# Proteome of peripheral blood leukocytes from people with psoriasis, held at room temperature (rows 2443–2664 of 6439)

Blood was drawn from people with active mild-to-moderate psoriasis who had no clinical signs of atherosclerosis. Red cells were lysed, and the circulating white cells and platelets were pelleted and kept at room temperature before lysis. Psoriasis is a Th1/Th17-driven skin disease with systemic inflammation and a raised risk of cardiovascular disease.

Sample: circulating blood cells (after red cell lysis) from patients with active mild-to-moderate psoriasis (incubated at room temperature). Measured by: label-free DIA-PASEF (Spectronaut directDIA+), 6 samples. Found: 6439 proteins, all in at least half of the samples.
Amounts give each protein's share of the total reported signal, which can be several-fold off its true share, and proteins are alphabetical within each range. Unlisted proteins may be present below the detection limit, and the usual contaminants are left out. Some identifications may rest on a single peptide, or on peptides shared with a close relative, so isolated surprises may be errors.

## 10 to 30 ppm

• A1BG
• ACOT13
• AHSP
• AKAP8
• ANTXR2
• APOA4
• ARID3A
• ARMC8
• ARPC1A
• ASCC3
• ASH2L
• ATM
• ATP6V1H
• BAG1
• BIN1
• BORCS6
• BZW2
• CAMK1
• CAPN7
• CBFB
• CBX5
• CC2D1B
• CCDC6
• CCZ1B/CCZ1
• CD300LF
• CD302
• CDKL5
• CEMIP2
• CHID1
• CIB1
• CKLF
• CLEC4D
• CLIC2
• COMMD4
• COMMD6
• COMMD7
• COMMD8
• COMMD9
• COPS8
• CSNK2A1
• CXCL1
• CYBRD1
• DAAM1
• DAGLB
• DCTN6
• DDX39A
• DLG1
• DLGAP4
• DNAJC3
• DOCK10
• DPM3
• DPP9
• DUSP3
• DUT
• DYNLRB1
• DYNLT3
• DYRK2
• EIF1AY
• EIF2A
• EIF4E
• EIF4G3
• EMC2
• ERGIC1
• ERGIC3
• ERMP1
• EXOC2
• FAM184A
• FCSK
• G3BP1
• GABPA
• GATAD2A
• GBP5
• GDAP2
• GIT1
• GLE1
• GLIPR1
• GOLGB1
• GRAP2
• GSK3B
• GTF2I
• GZMA
• GZMH
• HDAC1
• HIBADH
• HS1BP3
• HSBP1
• HSDL2
• IGSF6
• INPPL1
• INTS4
• IRF3
• ISG15
• LAIR1
• LARP1
• LARP7
• LETM1
• LILRA5
• LPXN
• LRCH4
• LY75
• MACROD1
• MAGT1
• MAP3K2
• MAP3K3
• MCM2
• METAP2
• MFSD1
• MIX23
• MOB2
• MPI
• MRI1
• MSLN
• MT-ND2
• MT2A/MT1E/MT1G/…
• MTM1
• MX2
• MYL10
• NDUFA7
• NDUFAB1
• NDUFB9
• NDUFS5
• NEDD4
• NFYB
• NID1
• NLRX1
• NOLC1
• NRBP1
• NSUN2
• NT5DC1
• NUP160
• NUP214
• ORMDL2/ORMDL3/ORMDL1
• OSBPL1A
• OSBPL2
• PABPC4
• PAIP1
• PCBD2
• PDE4DIP
• PDK3
• PDXP
• PFDN1
• PILRA
• PITHD1
• PITPNM1
• PLAUR
• PLGRKT
• PMPCA
• POLR2L
• PPCDC
• PPIG
• PPP4R3A
• PRAF2
• PRF1
• PRNP
• PSD4
• PSMD14
• PTER
• PTGR1
• PTPN18
• PTPRA
• PYM1
• RAB6C
• RABL3
• RAF1
• RBM3
• RDH11
• RHOB
• RHOT1
• RIPK1
• RMDN3
• RNASE6
• RNASEH2A
• RPL35A
• RRAGC
• S1PR4
• SCARB2
• SEC63
• SERPINB2
• SLC14A1
• SLFN5
• SMARCD2
• SMARCE1
• SMC4
• SNCA
• SNRPC
• SNX18
• SNX9
• SRA1
• SRPK1
• STAMBP
• STK31
• STOML2
• STX12
• SULT1A3/SULT1A4
• SUPT6H
• SURF4
• TACC1
• TAP2
• TATDN1
• TBC1D1
• TBC1D9B
• TESC
• TFEB
• THOP1
• TM9SF3
• TMED4
• TMEM205
• TMUB1
• TREML1
• UNC45A
• UROD
• USE1
• USP24
• VCPIP1
• VSIR
• WDR91
• YIPF5
• ZAP70
• ZC3H11A
• ZC3H3
• ZNF512
• ZW10